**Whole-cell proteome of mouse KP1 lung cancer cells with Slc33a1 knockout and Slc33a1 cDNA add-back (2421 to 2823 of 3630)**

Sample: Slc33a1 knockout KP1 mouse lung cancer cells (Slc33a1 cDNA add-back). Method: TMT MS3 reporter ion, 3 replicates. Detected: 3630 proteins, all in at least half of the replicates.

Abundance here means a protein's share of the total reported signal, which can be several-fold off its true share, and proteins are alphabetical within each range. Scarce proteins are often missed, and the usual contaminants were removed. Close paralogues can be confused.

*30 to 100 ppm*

| Gene | Protein name |
| --- | --- |
| Abcb8 | Mitochondrial potassium channel ATP-binding subunit |
| Abcc5 | ATP-binding cassette sub-family C member 5 |
| Abraxas2 | BRISC complex subunit Abraxas 2 |
| Acad11 | Acyl-CoA dehydrogenase family member 11 |
| Aco1 | Cytoplasmic aconitate hydratase |
| Acox3 | Peroxisomal acyl-coenzyme A oxidase 3 |
| Add3 | Gamma-adducin |
| Adk | Adenosine kinase |
| Afg2a | ATPase family gene 2 protein homolog A |
| Agrn | Agrin |
| Ahsa1 | Activator of 90 kDa heat shock protein ATPase homolog 1 |
| AK157302 | cDNA sequence AK157302 |
| Ak5 | Adenylate kinase isoenzyme 5 |
| Alad | Delta-aminolevulinic acid dehydratase |
| Ampd2 | AMP deaminase 2 |
| Anapc4 | Anaphase-promoting complex subunit 4 |
| Aqr | RNA helicase aquarius |
| Arhgap12 | Rho GTPase-activating protein 12 |
| Arhgap18 | Rho GTPase-activating protein 18 |
| Arhgef1 | Rho guanine nucleotide exchange factor 1 |
| Arhgef18 | Rho guanine nucleotide exchange factor 18 |
| Arhgef5 | Rho guanine nucleotide exchange factor 5 |
| Arih1 | E3 ubiquitin-protein ligase ARIH1 |
| Arl2 | ADP-ribosylation factor-like protein 2 |
| Arl3 | ADP-ribosylation factor-like protein 3 |
| Arpc5 | Actin-related protein 2/3 complex subunit 5 |
| Arpp19 | cAMP-regulated phosphoprotein 19 |
| Asap1 | Arf-GAP with SH3 domain, ANK repeat and PH domain-containing protein 1 |
| Asap2 | Arf-GAP with SH3 domain, ANK repeat and PH domain-containing protein 2 |
| Ascc2 | Activating signal cointegrator 1 complex subunit 2 |
| Atf2 | Cyclic AMP-dependent transcription factor ATF-2 |
| Atp6v1h | V-type proton ATPase subunit H |
| Atp7a | P-type Cu(+) transporter |
| Aurka | Aurora kinase A |
| B3galt6 | Beta-1,3-galactosyltransferase 6 |
| Bag3 | BAG family molecular chaperone regulator 3 |
| Baiap2 | BAR/IMD domain-containing adapter protein 2 |
| Bcap29 | B-cell receptor-associated protein 29 |
| Bckdhb | 2-oxoisovalerate dehydrogenase subunit beta, mitochondrial |
| Bckdk | Branched-chain alpha-ketoacid dehydrogenase kinase |
| Becn1 | Beclin-1 |
| Blmh | Bleomycin hydrolase |
| Bpnt2 | Golgi-resident adenosine 3',5'-bisphosphate 3'-phosphatase |
| Bub1b | Mitotic checkpoint serine/threonine-protein kinase BUB1 beta |
| Bud23 | 18S rRNA (guanine-N(7))-methyltransferase |
| Bysl | Bystin |
| Cab39 | Calcium-binding protein 39 |
| Camk2g | Calcium/calmodulin-dependent protein kinase type II subunit gamma |
| Cant1 | Soluble calcium-activated nucleotidase 1 |
| Ccz1 | Vacuolar fusion protein CCZ1 homolog |
| Cd9 | CD9 antigen |
| Cdc26 | Anaphase-promoting complex subunit CDC26 |
| Cdc27 | Cell division cycle protein 27 homolog |
| Cdkal1 | Threonylcarbamoyladenosine tRNA methylthiotransferase |
| Cdkn2aipnl | CDKN2AIP N-terminal-like protein |
| Cers2 | Ceramide synthase 2 |
| Cers6 | Ceramide synthase 6 |
| Cert1 | Ceramide transfer protein |
| Cetn2 | Centrin-2 |
| Chaf1a | Chromatin assembly factor 1 subunit A |
| Chaf1b | Chromatin assembly factor 1 subunit B |
| Chd8 | Chromodomain-helicase-DNA-binding protein 8 |
| Chp1 | Calcineurin B homologous protein 1 |
| Ciao1 | Probable cytosolic iron-sulfur protein assembly protein CIAO1 |
| Ciapin1 | Anamorsin |
| Ckap2l | Cytoskeleton-associated protein 2-like |
| Cndp2 | Cytosolic non-specific dipeptidase |
| Cnn2 | Calponin-2 |
| Cnot2 | CCR4-NOT transcription complex subunit 2 |
| Cnot3 | CCR4-NOT transcription complex subunit 3 |
| Cnot7 | CCR4-NOT transcription complex subunit 7 |
| Coa6 | Cytochrome c oxidase assembly factor 6 homolog |
| Cops3 | COP9 signalosome complex subunit 3 |
| Cpd | Carboxypeptidase D |
| Cpne1 | Copine-1 |
| Cpne3 | Copine-3 |
| Crbn | Protein cereblon |
| Creb1 | Cyclic AMP-responsive element-binding protein 1 |
| Crebbp | Histone acetyltransferase |
| Crybg1 | Crystallin beta-gamma domain-containing 1 |
| Csl | Citrate synthase |
| Cstb | Cystatin-B |
| Cstf2t | Cleavage stimulation factor subunit 2 tau variant |
| Ctc1 | CST complex subunit CTC1 |
| Ctdp1 | RNA polymerase II subunit A C-terminal domain phosphatase |
| Ctps2 | CTP synthase 2 |
| Cul1 | Cullin-1 |
| Cul2 | Cullin-2 |
| Cwc22 | Pre-mRNA-splicing factor CWC22 homolog |
| Dad1 | Dolichyl-diphosphooligosaccharide--protein glycosyltransferase subunit DAD1 |
| Dars2 | Aspartate--tRNA ligase, mitochondrial |
| Dcp1a | mRNA-decapping enzyme 1A |
| Dcps | m7GpppX diphosphatase |
| Dctn3 | Dynactin subunit 3 |
| Ddi2 | Protein DDI1 homolog 2 |
| Ddx50 | ATP-dependent RNA helicase DDX50 |
| Decr2 | Peroxisomal 2,4-dienoyl-CoA reductase [(3E)-enoyl-CoA-producing] |
| Degs1 | Sphingolipid delta(4)-desaturase DES1 |
| Dhfr | Dihydrofolate reductase |
| Dhx16 | RNA helicase |
| Dhx8 | ATP-dependent RNA helicase DHX8 |
| Dicer1 | Endoribonuclease Dicer |
| Dmac2 | Distal membrane-arm assembly complex protein 2 |
| Dnajb6 | DnaJ homolog subfamily B member 6 |
| Dnajc1 | DnaJ homolog subfamily C member 1 |
| Dnajc5 | DnaJ homolog subfamily C member 5 |
| Dock8 | Dedicator of cytokinesis protein 8 |
| Echdc1 | Ethylmalonyl-CoA decarboxylase |
| Eif2d | Eukaryotic translation initiation factor 2D |
| Eif4g3 | Eukaryotic translation initiation factor 4 gamma 3 |
| Elmo2 | Engulfment and cell motility protein 2 |
| Eloa | Elongin-A |
| Elp1 | Elongator complex protein 1 |
| Emc10 | ER membrane protein complex subunit 10 |
| Enpp1 | Ectonucleotide pyrophosphatase/phosphodiesterase family member 1 |
| Eny2 | Transcription and mRNA export factor ENY2 |
| Epb41l1 | Band 4.1-like protein 1 |
| Ercc2 | General transcription and DNA repair factor IIH helicase subunit XPD |
| Ermp1 | Endoplasmic reticulum metallopeptidase 1 |
| Exoc3 | Exocyst complex component 3 |
| Exoc5 | Exocyst complex component 5 |
| Exoc7 | Exocyst complex component 7 |
| Exosc5 | Exosome complex component RRP46 |
| Exosc6 | Exosome complex component MTR3 |
| Exosc8 | Exosome complex component RRP43 |
| Fam8a1 | Family with sequence similarity 8, member A1 |
| Fam91a1 | Protein FAM91A1 |
| Fdx2 | Ferredoxin-2, mitochondrial |
| Fmnl3 | Formin-like protein 3 |
| Foxred1 | FAD-dependent oxidoreductase domain-containing protein 1 |
| Fv1 | Friend virus susceptibility protein 1 |
| Galnt1 | Polypeptide N-acetylgalactosaminyltransferase 1 |
| Gdpd1 | Lysophospholipase D GDPD1 |
| Get3 | ATPase GET3 |
| Glb1 | Beta-galactosidase |
| Golga1 | Golgin subfamily A member 1 |
| Gopc | Golgi-associated PDZ and coiled-coil motif-containing protein |
| Got1 | Aspartate aminotransferase, cytoplasmic |
| Gpatch1 | G patch domain-containing protein 1 |
| Gpr107 | Protein GPR107 |
| Grk6 | G protein-coupled receptor kinase |
| Gstp1 | Glutathione S-transferase P 1 |
| Gtf2f1 | General transcription factor IIF subunit 1 |
| Hat1 | Histone acetyltransferase type B catalytic subunit |
| Heatr1 | HEAT repeat-containing protein 1 |
| Hectd1 | E3 ubiquitin-protein ligase HECTD1 |
| Hip1 | Huntingtin-interacting protein 1 |
| Hmgcl | Hydroxymethylglutaryl-CoA lyase, mitochondrial |
| Hook3 | Protein Hook homolog 3 |
| Hpdl | 4-hydroxyphenylpyruvate dioxygenase-like protein |
| Hscb | Iron-sulfur cluster co-chaperone protein HscB |
| Hsdl2 | Hydroxysteroid dehydrogenase-like protein 2 |
| Hspa13 | Heat shock 70 kDa protein 13 |
| Hspg2 | Basement membrane-specific heparan sulfate proteoglycan core protein |
| Ik | Protein Red |
| Insr | Insulin receptor |
| Ints1 | Integrator complex subunit 1 |
| Ints12 | Integrator complex subunit 12 |
| Ints15 | Integrator complex subunit 15 |
| Ints5 | Integrator complex subunit 5 |
| Ipo9 | Importin-9 |
| Itch | E3 ubiquitin-protein ligase Itchy |
| Junb | Transcription factor JunB |
| Kdm4b | Lysine-specific demethylase 4B |
| Kgd4 | Alpha-ketoglutarate dehydrogenase component 4 |
| Kif11 | Kinesin-like protein KIF11 |
| Klc1 | Kinesin light chain |
| L2hgdh | L-2-hydroxyglutarate dehydrogenase, mitochondrial |
| Ldhd | Probable D-lactate dehydrogenase, mitochondrial |
| Lmo7 | LIM domain only 7 |
| Lpgat1 | Acyl-CoA:lysophosphatidylglycerol acyltransferase 1 |
| Lrrc8a | Volume-regulated anion channel subunit LRRC8A |
| Lsm6 | U6 snRNA-associated Sm-like protein LSm6 |
| Lss | Lanosterol synthase |
| Lta4h | Leukotriene A-4 hydrolase |
| Lxn | Latexin |
| M6pr | Cation-dependent mannose-6-phosphate receptor |
| Maged1 | Melanoma-associated antigen D1 |
| Man1b1 | Endoplasmic reticulum mannosyl-oligosaccharide 1,2-alpha-mannosidase |
| Manbal | Protein MANBAL |
| Map2k3 | Dual specificity mitogen-activated protein kinase kinase 3 |
| Map2k4 | Dual specificity mitogen-activated protein kinase kinase 4 |
| Map3k20 | Mitogen-activated protein kinase kinase kinase 20 |
| Marchf5 | E3 ubiquitin-protein ligase MARCHF5 |
| Mark2 | Non-specific serine/threonine protein kinase |
| Mbd3 | Methyl-CpG-binding domain protein 3 |
| Mcam | Cell surface glycoprotein MUC18 |
| Med23 | Mediator complex subunit 23 |
| Memo1 | Protein MEMO1 |
| Mfap1b | Microfibrillar-associated protein 1B |
| Mfsd10 | Major facilitator superfamily domain-containing protein 10 |
| Mgat1 | Alpha-1,3-mannosyl-glycoprotein 2-beta-N-acetylglucosaminyltransferase |
| Mgat2 | Alpha-1,6-mannosyl-glycoprotein 2-beta-N-acetylglucosaminyltransferase |
| Mgat4b | Alpha-1,3-mannosyl-glycoprotein 4-beta-N-acetylglucosaminyltransferase B |
| Mgst3 | Glutathione S-transferase 3, mitochondrial |
| Mink1 | Misshapen-like kinase 1 |
| Mllt1 | Btk-PH-domain binding protein |
| Mpv17 | Protein Mpv17 |
| Mrpl30 | Large ribosomal subunit protein uL30m |
| Mrpl53 | Large ribosomal subunit protein mL53 |
| Mrps34 | Small ribosomal subunit protein mS34 |
| Mrps7 | Small ribosomal subunit protein uS7m |
| Msi2 | RNA-binding protein Musashi homolog 2 |
| Msto1 | Protein misato homolog 1 |
| Mtfr1l | Mitochondrial fission regulator 1-like |
| Mtpn | Myotrophin |
| Mycbp | c-Myc-binding protein |
| Myg1 | MYG1 exonuclease |
| Myl12a | Myosin, light chain 12A, regulatory, non-sarcomeric |
| Myo9a | Unconventional myosin-IXa |
| Naxe | NAD(P)H-hydrate epimerase |
| Ncapd3 | Condensin-2 complex subunit D3 |
| Ncor1 | Nuclear receptor corepressor 1 |
| Ncor2 | Nuclear receptor corepressor 2 |
| Ndufaf2 | NADH dehydrogenase [ubiquinone] 1 alpha subcomplex assembly factor 2 |
| Ndufb8 | NADH dehydrogenase [ubiquinone] 1 beta subcomplex subunit 8, mitochondrial |
| Nedd8 | Ubiquitin-like protein NEDD8 |
| Nf1 | Neurofibromin |
| Nipsnap3b | Protein NipSnap homolog 3B |
| Nkap | NF-kappa-B-activating protein |
| Nob1 | RNA-binding protein NOB1 |
| Nol9 | Polynucleotide 5'-hydroxyl-kinase NOL9 |
| Nop58 | Nucleolar protein 58 |
| Npc1 | NPC intracellular cholesterol transporter 1 |
| Npepl1 | Probable aminopeptidase NPEPL1 |
| Nrbp1 | Nuclear receptor-binding protein |
| Nt5c | 5'(3')-deoxyribonucleotidase, cytosolic type |
| Ntmt1 | N-terminal Xaa-Pro-Lys N-methyltransferase 1 |
| Nudcd1 | NudC domain-containing protein 1 |
| Numb | Protein numb homolog |
| Nusap1 | Nucleolar and spindle-associated protein 1 |
| Ociad1 | OCIA domain-containing protein 1 |
| Ogfod3 | 2-oxoglutarate and iron-dependent oxygenase domain-containing protein 3 |
| Olfml2b | Olfactomedin-like protein 2B |
| Osbpl9 | Oxysterol-binding protein |
| Otud7b | OTU domain-containing protein 7B |
| Oxr1 | Oxidation resistance protein 1 |
| P2rx4 | P2X purinoceptor |
| P3h4 | Endoplasmic reticulum protein SC65 |
| Pabpn1 | Polyadenylate-binding protein 2 |
| Pam | Peptidyl-glycine alpha-amidating monooxygenase |
| Pard6b | Partitioning defective 6 homolog beta |
| Parl | Presenilin-associated rhomboid-like protein, mitochondrial |
| Parm1 | Prostate androgen-regulated mucin-like protein 1 homolog |
| Pcdh1 | Protocadherin 1 |
| Pcdhgc3 | Protocadherin gamma C3 |
| Pcid2 | PCI domain-containing protein 2 |
| Pclaf | PCNA-associated factor |
| Pcx | Pyruvate carboxylase |
| Pcyt1a | Choline-phosphate cytidylyltransferase A |
| Pdcd6 | Programmed cell death protein 6 |
| Pde12 | 2',5'-phosphodiesterase 12 |
| Pdia5 | Protein disulfide-isomerase A5 |
| Pdk3 | [Pyruvate dehydrogenase (acetyl-transferring)] kinase isozyme 3, mitochondrial |
| Pea15 | Astrocytic phosphoprotein PEA-15 |
| Pgrmc2 | Membrane-associated progesterone receptor component 2 |
| Pgs1 | CDP-diacylglycerol--glycerol-3-phosphate 3-phosphatidyltransferase, mitochondrial |
| Pin4 | Peptidyl-prolyl cis-trans isomerase NIMA-interacting 4 |
| Pir | Pirin |
| Pkp4 | Plakophilin-4 |
| Plk1 | Serine/threonine-protein kinase PLK1 |
| Plod1 | Procollagen-lysine,2-oxoglutarate 5-dioxygenase 1 |
| Pnpla8 | Calcium-independent phospholipase A2-gamma |
| Poglut1 | Protein O-glucosyltransferase 1 |
| Pola2 | DNA polymerase alpha subunit B |
| Pole | DNA polymerase epsilon catalytic subunit A |
| Polr2c | DNA-directed RNA polymerase II subunit RPB3 |
| Pon3 | Serum paraoxonase/lactonase 3 |
| Pou2f1 | POU domain protein |
| Ppif | Peptidyl-prolyl cis-trans isomerase F, mitochondrial |
| Ppil4 | Peptidyl-prolyl cis-trans isomerase-like 4 |
| Ppip5k2 | Inositol hexakisphosphate and diphosphoinositol-pentakisphosphate kinase |
| Ppox | Protoporphyrinogen oxidase |
| Ppp1cb | Serine/threonine-protein phosphatase PP1-beta catalytic subunit |
| Ppp1r2 | Protein phosphatase inhibitor 2 |
| Ppp2r1b | Serine/threonine-protein phosphatase 2A 65 kDa regulatory subunit A beta isoform |
| Ppp2r5e | Serine/threonine-protein phosphatase 2A 56 kDa regulatory subunit epsilon isoform |
| Ppwd1 | Peptidylprolyl isomerase domain and WD repeat-containing protein 1 |
| Prim2 | DNA primase large subunit |
| Prkag1 | 5'-AMP-activated protein kinase subunit gamma-1 |
| Prkar2b | cAMP-dependent protein kinase type II-beta regulatory subunit |
| Prkrip1 | PRKR-interacting protein 1 |
| Procr | Endothelial protein C receptor |
| Prpsap1 | Phosphoribosyl pyrophosphate synthase-associated protein 1 |
| Prrc1 | Protein PRRC1 |
| Prune1 | Exopolyphosphatase PRUNE1 |
| Psma4 | Proteasome subunit alpha type-4 |
| Psmb4 | Proteasome subunit beta type-4 |
| Psmb6 | Proteasome subunit beta type-6 |
| Ptcd1 | Pentatricopeptide repeat-containing protein 1, mitochondrial |
| Ptpn12 | Tyrosine-protein phosphatase non-receptor type 12 |
| Ptpn21 | Tyrosine-protein phosphatase non-receptor type |
| Ptpn23 | Tyrosine-protein phosphatase non-receptor type 23 |
| Pwp2 | Periodic tryptophan protein 2 homolog |
| Q80WR5 | UPF0688 protein C1orf174 homolog |
| Rab24 | Ras-related protein Rab-24 |
| Rab3gap2 | Rab3 GTPase-activating protein non-catalytic subunit |
| Rap2c | Ras-related protein Rap-2c |
| Rasa1 | RAS p21 protein activator 1 |
| Rbm19 | Probable RNA-binding protein 19 |
| Rbms2 | RNA-binding motif, single-stranded-interacting protein 2 |
| Rbsn | Rabenosyn-5 |
| Rcc1l | RCC1-like G exchanging factor-like protein |
| Rdh13 | Retinol dehydrogenase 13 |
| Rdh14 | Retinol dehydrogenase 14 |
| Retreg1 | Reticulophagy regulator 1 |
| Retreg2 | Reticulophagy regulator 2 |
| Retreg3 | Reticulophagy regulator 3 |
| Rfc2 | Replication factor C subunit 2 |
| Riox2 | Ribosomal oxygenase 2 |
| Rmdn1 | Regulator of microtubule dynamics protein 1 |
| Rnaset2a | Ribonuclease T2-A |
| RO60 | RNA-binding protein Ro60 |
| Rock1 | Rho-associated protein kinase 1 |
| Rpap3 | RNA polymerase II-associated protein 3 |
| Rpp38 | Ribonuclease P protein subunit p38 |
| Rrm1 | Ribonucleoside-diphosphate reductase large subunit |
| Rrm2 | Ribonucleoside-diphosphate reductase subunit M2 |
| Rsf1 | Remodeling and spacing factor 1 |
| Samd4b | Protein Smaug homolog 2 |
| Sar1a | Small COPII coat GTPase SAR1A |
| Sbno1 | Protein strawberry notch homolog 1 |
| Sco1 | Protein SCO1 homolog, mitochondrial |
| Sdhaf4 | Succinate dehydrogenase assembly factor 4, mitochondrial |
| Sec16a | Protein transport protein Sec16A |
| Sec23b | Protein transport protein Sec23B |
| Sec23ip | SEC23-interacting protein |
| Sel1l | Protein sel-1 homolog 1 |
| Serinc3 | Serine incorporator 3 |
| Sgpp1 | Sphingosine-1-phosphate phosphatase 1 |
| Sh3kbp1 | SH3 domain-containing kinase-binding protein 1 |
| Skic2 | Superkiller complex protein 2 |
| Slc35d1 | Nucleotide sugar transporter SLC35D1 |
| Slmap | Sarcolemmal membrane-associated protein |
| Sltm | SAFB-like transcription modulator |
| Smndc1 | Survival of motor neuron-related-splicing factor 30 |
| Snu13 | NHP2-like protein 1 |
| Snx12 | Sorting nexin-12 |
| Snx3 | Sorting nexin-3 |
| Snx5 | Sorting nexin-5 |
| Sox4 | Transcription factor SOX-4 |
| Sp3 | Transcription factor Sp3 |
| Spats2 | Spermatogenesis-associated serine-rich protein 2 |
| Spryd4 | SPRY domain-containing protein 4 |
| Srcap | Snf2-related CREBBP activator protein |
| Srd5a3 | Polyprenal reductase |
| Srebf2 | Sterol regulatory element-binding protein 2 |
| Srsf4 | Serine/arginine-rich-splicing factor 4 |
| Srsf9 | Serine/arginine-rich splicing factor 9 |
| Stam2 | Signal transducing adapter molecule 2 |
| Steap2 | Metalloreductase STEAP2 |
| Sting1 | Stimulator of interferon genes protein |
| Stk10 | Serine/threonine-protein kinase 10 |
| Strn3 | Striatin-3 |
| Stx3 | Syntaxin-3 |
| Sugt1 | Protein SGT1 homolog |
| Taf6l | TAF6-like RNA polymerase II p300/CBP-associated factor-associated factor 65 kDa subunit 6L |
| Tbc1d10b | TBC1 domain family member 10B |
| Tbcd | Tubulin-specific chaperone D |
| Tbl1xr1 | F-box-like/WD repeat-containing protein TBL1XR1 |
| Tgfb1 | Transforming growth factor beta-1 proprotein |
| Thbs3 | Thrombospondin-3 |
| Thoc5 | THO complex subunit 5 homolog |
| Tkfc | Triokinase/FMN cyclase |
| Tle3 | Transducin-like enhancer protein 3 |
| Tma16 | Translation machinery-associated protein 16 |
| Tmed7 | Transmembrane p24-trafficking protein 7 |
| Tmem106b | Transmembrane protein 106B |
| Tmx2 | Thioredoxin-related transmembrane protein 2 |
| Tmx4 | Thioredoxin-related transmembrane protein 4 |
| Tns3 | Tensin-3 |
| Tollip | Toll-interacting protein |
| Trappc3 | Trafficking protein particle complex subunit 3 |
| Ttll12 | Tubulin--tyrosine ligase-like protein 12 |
| Uap1l1 | UDP-N-acetylhexosamine pyrophosphorylase-like protein 1 |
| Ube3c | Ubiquitin-protein ligase E3C |
| Ube4b | Ubiquitin conjugation factor E4 B |
| Ubl4a | Ubiquitin-like protein 4A |
| Ubl7 | Ubiquitin-like protein 7 |
| Ufc1 | Ubiquitin-fold modifier-conjugating enzyme 1 |
| Unc119b | Protein unc-119 homolog B |
| Uqcc2 | Ubiquinol-cytochrome c reductase complex assembly factor 2 |
| Uqcr10 | Cytochrome b-c1 complex subunit 9 |
| Usp19 | Ubiquitin carboxyl-terminal hydrolase 19 |
| Utp14a | U3 small nucleolar RNA-associated protein 14 homolog A |
| Vps16 | Vacuolar protein sorting-associated protein 16 homolog |
| Vps37b | Vacuolar protein sorting-associated protein 37B |
| Vps45 | Vacuolar protein sorting-associated protein 45 |
| Washc4 | WASH complex subunit 4 |
| Wdr36 | WD repeat domain 36 |
| Wdr55 | WD repeat-containing protein 55 |
| Wdr6 | tRNA (34-2'-O)-methyltransferase regulator WDR6 |
| Wrnip1 | ATPase WRNIP1 |
| Yap1 | Transcriptional coactivator YAP1 |
| Zdhhc13 | Palmitoyltransferase ZDHHC13 |
| Zfand6 | AN1-type zinc finger protein 6 |
| Zfp36l2 | mRNA decay activator protein ZFP36L2 |
| Zfp638 | Zinc finger protein 638 |
| Zfpl1 | Zinc finger protein-like 1 |
| Zfyve9 | Zinc finger FYVE domain-containing protein |
| Zmym2 | Zinc finger MYM-type protein 2 |
| Zpr1 | Zinc finger protein ZPR1 |
| Zranb2 | Zinc finger Ran-binding domain-containing protein 2 |